## Spata20 (Spermatogenesis-associated protein 20), Mus musculus [Q80YT5]

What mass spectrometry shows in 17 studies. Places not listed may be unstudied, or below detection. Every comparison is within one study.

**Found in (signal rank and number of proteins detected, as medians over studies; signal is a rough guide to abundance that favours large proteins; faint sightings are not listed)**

- testis: rank 190 of 4000 (8 studies, middle half 170 to 260)
- sperm: rank 920 of 4200 (3 studies, 890 to 1200)
- round spermatids: rank 1200 of 6100 (2 studies, 670 to 1700)

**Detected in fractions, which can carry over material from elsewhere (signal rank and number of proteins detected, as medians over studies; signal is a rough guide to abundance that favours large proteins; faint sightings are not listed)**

- testis, 80S ribosomes: rank 160 of 1400 (1 study)

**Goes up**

- sorted male germ cells from mouse testis | round spermatids vs late diplotene spermatocytes | 20× (n=3)
- sorted male germ cells from mouse testis | zygotene vs leptotene spermatocytes | 6.3× (n=3)
- sorted male germ cells from mouse testis | early pachytene vs zygotene spermatocytes | 2.6× (n=3)
- sorted male germ cells from mouse testis | early diplotene vs late pachytene spermatocytes | 2.2× (n=3)

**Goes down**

- testis of 11-month-old male mice | human aromatase overexpression (AROM+) vs wild type | 2.4× (n=3)
- testes of adult mice | Mov10l1 conditional knockout vs littermate control | 36× (n=5)
- testis of six-week-old male C57 mice | NHWD870 (4 mg/kg, 3 weeks) vs untreated | 1.9× (n=3)

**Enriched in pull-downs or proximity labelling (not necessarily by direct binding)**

- anti-IgG and anti-ASZ1 immunoprecipitates from adult wild-type mouse testis | ASZ1 pull-down vs IgG control | quantified only in ASZ1 IP (n=2)

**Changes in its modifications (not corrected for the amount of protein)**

- S756 phosphorylation (Q80YT5): cultured primary cortical neurons from mouse embryos, transduced with lentivirus | Slk shRNA knockdown vs control lentivirus | 2.6× lower (n=5)